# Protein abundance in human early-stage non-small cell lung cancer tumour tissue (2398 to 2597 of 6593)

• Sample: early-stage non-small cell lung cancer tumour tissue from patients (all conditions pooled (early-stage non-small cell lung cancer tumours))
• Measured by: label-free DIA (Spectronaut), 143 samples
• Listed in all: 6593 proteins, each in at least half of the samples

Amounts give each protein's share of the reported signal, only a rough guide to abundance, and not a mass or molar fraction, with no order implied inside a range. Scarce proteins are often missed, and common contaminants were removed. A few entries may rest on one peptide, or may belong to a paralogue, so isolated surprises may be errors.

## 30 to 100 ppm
gene,name
AP1M1,AP-1 complex subunit mu-1
CYBA,Cytochrome b-245 light chain
EPB41L3,Band 4.1-like protein 3
GLUL,Glutamine synthetase
GNG12,Guanine nucleotide-binding protein G(I)/G(S)/G(O) subunit gamma-12
LMAN2L,VIP36-like protein
OGT,UDP-N-acetylglucosamine--peptide N-acetylglucosaminyltransferase 110 kDa subunit
SNRNP40,U5 small nuclear ribonucleoprotein 40 kDa protein
SYNJ2BP,Synaptojanin-2-binding protein

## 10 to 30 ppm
gene,name
AAK1,AP2-associated protein kinase 1
AARS2,"Alanine--tRNA ligase, mitochondrial"
AASS,"Alpha-aminoadipic semialdehyde synthase, mitochondrial"
ACSF2,"Medium-chain acyl-CoA ligase ACSF2, mitochondrial"
ADD2,Beta-adducin
ADK,Adenosine kinase
ALDH1L2,Mitochondrial 10-formyltetrahydrofolate dehydrogenase
ALKBH4,Alpha-ketoglutarate-dependent dioxygenase alkB homolog 4
ANKRD26,Ankyrin repeat domain-containing protein 26
AP1S1,AP-1 complex subunit sigma-1A
APOO,MICOS complex subunit MIC26
ARFGAP3,ADP-ribosylation factor GTPase-activating protein 3
ASF1B,Histone chaperone ASF1B
ASNS,Asparagine synthetase [glutamine-hydrolyzing]
ATAD1,Outer mitochondrial transmembrane helix translocase
ATP6V1F,V-type proton ATPase subunit F
BCAT1,"Branched-chain-amino-acid aminotransferase, cytosolic"
BCL2L13,Bcl-2-like protein 13
BPI,Bactericidal permeability-increasing protein
BRSK1/BRSK2,Serine/threonine-protein kinase BRSK1
BUD31,Protein BUD31 homolog
CAP2,Adenylyl cyclase-associated protein 2
CD9,CD9 antigen
CHMP3,Charged multivesicular body protein 3
CHMP7,Charged multivesicular body protein 7
CIAPIN1,Anamorsin
CLCC1,Chloride channel CLIC-like protein 1
CLNS1A,Methylosome subunit pICln
CNNM4,Metal transporter CNNM4
COPS3,COP9 signalosome complex subunit 3
COPS6,COP9 signalosome complex subunit 6
CPA3,Mast cell carboxypeptidase A
CREB1,Cyclic AMP-responsive element-binding protein 1
CUL3,Cullin-3
CYB5B,Cytochrome b5 type B
CYBB,NADPH oxidase 2
CYBRD1,Plasma membrane ascorbate-dependent reductase CYBRD1
DENND4A,C-myc promoter-binding protein
DERL2,Derlin-2
DGAT1,Diacylglycerol O-acyltransferase 1
DGKA,Diacylglycerol kinase alpha
DIS3,Exosome complex exonuclease RRP44
DNAJC10,DnaJ homolog subfamily C member 10
DNAJC13,DnaJ homolog subfamily C member 13
DNAJC16,DnaJ homolog subfamily C member 16
DOCK2,Dedicator of cytokinesis protein 2
DPF2,Zinc finger protein ubi-d4
DTYMK,Thymidylate kinase
EDC4,Enhancer of mRNA-decapping protein 4
EIF2B1,Translation initiation factor eIF2B subunit alpha
ELMO2,Engulfment and cell motility protein 2
ELOB,Elongin-B
EMC1,ER membrane protein complex subunit 1
EMC6,ER membrane protein complex subunit 6
EP300,Histone acetyltransferase p300
EPB42,Protein 4.2
EPS15,Epidermal growth factor receptor substrate 15
ERAP2,Endoplasmic reticulum aminopeptidase 2
ERMP1,Endoplasmic reticulum metallopeptidase 1
ETFDH,"Electron transfer flavoprotein-ubiquinone oxidoreductase, mitochondrial"
FABP3,"Fatty acid-binding protein, heart"
FAM50B,Protein FAM50B
FECH,"Ferrochelatase, mitochondrial"
FLAD1,FAD synthase
GBA1,Lysosomal acid glucosylceramidase
GET4,Golgi to ER traffic protein 4 homolog
GFM2,"Ribosome-releasing factor 2, mitochondrial"
GMDS,"GDP-mannose 4,6 dehydratase"
GMNN,Geminin
GOLGA3,Golgin subfamily A member 3
HBS1L,HBS1-like protein
HDHD3,Haloacid dehalogenase-like hydrolase domain-containing protein 3
HIBCH,"3-hydroxyisobutyryl-CoA hydrolase, mitochondrial"
HMGA1,High mobility group protein HMG-I/HMG-Y
IFIT2,Interferon-induced protein with tetratricopeptide repeats 2
IGFALS,Insulin-like growth factor-binding protein complex acid labile subunit
IGHV3-43,Immunoglobulin heavy variable 3-43
IGHV3-49,Immunoglobulin heavy variable 3-49
IGKV3D-15,Immunoglobulin kappa variable 3D-15
IGLV1-40,Immunoglobulin lambda variable 1-40
IL16,Pro-interleukin-16
ILVBL,2-hydroxyacyl-CoA lyase 2
IMP3,U3 small nucleolar ribonucleoprotein protein IMP3
ISLR,Immunoglobulin superfamily containing leucine-rich repeat protein
KDSR,3-ketodihydrosphingosine reductase
KIFBP,KIF-binding protein
LBP,Lipopolysaccharide-binding protein
LGALS9,Galectin-9
LIN7C,Protein lin-7 homolog C
LPCAT2,Lysophosphatidylcholine acyltransferase 2
LRBA,Lipopolysaccharide-responsive and beige-like anchor protein
LRRFIP2,Leucine-rich repeat flightless-interacting protein 2
LSM6,U6 snRNA-associated Sm-like protein LSm6
LSM8,U6 snRNA-associated Sm-like protein LSm8
MAGED1,Melanoma-associated antigen D1
MAN2A1,Alpha-mannosidase 2
MAP7,Ensconsin
MCM4,DNA replication licensing factor MCM4
METTL3,N(6)-adenosine-methyltransferase catalytic subunit METTL3
MFSD10,Major facilitator superfamily domain-containing protein 10
MGLL,Monoglyceride lipase
MOB2,MOB kinase activator 2
MRPL40,Large ribosomal subunit protein mL40
MRPL58,Large ribosomal subunit protein mL62
MTCH1,Mitochondrial carrier homolog 1
NAA16,"N-alpha-acetyltransferase 16, NatA auxiliary subunit"
NCLN,BOS complex subunit NCLN
NDUFB4,NADH dehydrogenase [ubiquinone] 1 beta subcomplex subunit 4
NDUFB6,NADH dehydrogenase [ubiquinone] 1 beta subcomplex subunit 6
NDUFS5,NADH dehydrogenase [ubiquinone] iron-sulfur protein 5
NDUFV3,"NADH dehydrogenase [ubiquinone] flavoprotein 3, mitochondrial"
NEMF,Ribosome quality control complex subunit NEMF
NES,Nestin
NEXN,Nexilin
NOMO2,BOS complex subunit NOMO2
NTPCR,Cancer-related nucleoside-triphosphatase
NUDCD2,NudC domain-containing protein 2
NUDT19,Acyl-coenzyme A diphosphatase NUDT19
NUP133,Nuclear pore complex protein Nup133
NUP153,Nuclear pore complex protein Nup153
NUP54,Nucleoporin p54
PACS1,Phosphofurin acidic cluster sorting protein 1
PARVB,Beta-parvin
PAWR,PRKC apoptosis WT1 regulator protein
PIGS,GPI-anchor transamidase component PIGS
PKN1,Serine/threonine-protein kinase N1
PKN2,Serine/threonine-protein kinase N2
PLEK,Pleckstrin
PLOD1,"Procollagen-lysine,2-oxoglutarate 5-dioxygenase 1"
PPID,Peptidyl-prolyl cis-trans isomerase D
PPP2R5D,Serine/threonine-protein phosphatase 2A 56 kDa regulatory subunit delta isoform
PPP6R1,Serine/threonine-protein phosphatase 6 regulatory subunit 1
PRRC2A,Protein PRRC2A
PRRC2C,Protein PRRC2C
PSMD10,26S proteasome non-ATPase regulatory subunit 10
PTK7,Inactive tyrosine-protein kinase 7
PTMA,Prothymosin alpha
PXDN,Peroxidasin homolog
QPCTL,Glutaminyl-peptide cyclotransferase-like protein
RAB11FIP1,Rab11 family-interacting protein 1
RAB1A,Ras-related protein Rab-1A
RAB23,Ras-related protein Rab-23
RAB34,
RASSF2,Ras association domain-containing protein 2
RDH11,Retinol dehydrogenase 11
RHOT2,Mitochondrial Rho GTPase 2
RIGI,Antiviral innate immune response receptor RIG-I
RPL8,Large ribosomal subunit protein uL2
SACM1L,Phosphatidylinositol-3-phosphatase SAC1
SCLT1,Sodium channel and clathrin linker 1
SEC16A,Protein transport protein Sec16A
SECISBP2,Selenocysteine insertion sequence-binding protein 2
SERPINA4,Kallistatin
SKIC2,Superkiller complex protein 2
SLC16A3,Monocarboxylate transporter 4
SLC7A5,Large neutral amino acids transporter small subunit 1
SLK,STE20-like serine/threonine-protein kinase
SMARCA4,SWI/SNF-related matrix-associated actin-dependent regulator of chromatin subfamily A member 4
SNF8,Vacuolar-sorting protein SNF8
SNW1,SNW domain-containing protein 1
SPAG9,C-Jun-amino-terminal kinase-interacting protein 4
SULT2B1,Sulfotransferase 2B1
SUPV3L1,"ATP-dependent RNA helicase SUPV3L1, mitochondrial"
TARS2,"Threonine--tRNA ligase, mitochondrial"
TBC1D15,TBC1 domain family member 15
TECR,Very-long-chain enoyl-CoA reductase
TEX264,Testis-expressed protein 264
THOP1,Thimet oligopeptidase
TIGAR,"Fructose-2,6-bisphosphatase TIGAR"
TIMM50,Mitochondrial import inner membrane translocase subunit TIM50
TMEM63A,Mechanosensitive cation channel TMEM63A
TMX4,Thioredoxin-related transmembrane protein 4
TNXB,Tenascin-X
TRAPPC1,Trafficking protein particle complex subunit 1
TUT4,Terminal uridylyltransferase 4
UBL4A,Ubiquitin-like protein 4A
UBR4,E3 ubiquitin-protein ligase UBR4
UBXN4,UBX domain-containing protein 4
UBXN6,UBX domain-containing protein 6
UFM1,Ubiquitin-fold modifier 1
UMPS,Uridine 5'-monophosphate synthase
USP13,Ubiquitin carboxyl-terminal hydrolase 13
USP4,Ubiquitin carboxyl-terminal hydrolase 4
UTRN,Utrophin
VPS16,Vacuolar protein sorting-associated protein 16 homolog
WASL,Actin nucleation-promoting factor WASL
WDR82,WD repeat-containing protein 82
XRN2,5'-3' exoribonuclease 2
YIPF6,Protein YIPF6
ZFR,Zinc finger RNA-binding protein
ZMAT4,Zinc finger matrin-type protein 4